## ML2 Protein MEI2-like 2 in Arabidopsis thaliana

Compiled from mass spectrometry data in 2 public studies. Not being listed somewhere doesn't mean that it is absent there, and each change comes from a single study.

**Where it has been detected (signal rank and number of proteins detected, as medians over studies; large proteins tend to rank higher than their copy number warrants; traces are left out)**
- seed [rank 5000 of 7800 (1 study)]

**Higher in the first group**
- carbon starvation vs control with carbon, in atg7 knockout [Arabidopsis thaliana plants]: 47× (n=4)
- nitrogen starvation vs control with nitrogen, in atg8 nine-gene mutant [Arabidopsis thaliana plants]: quantified only in atg8 N starvation (n=4)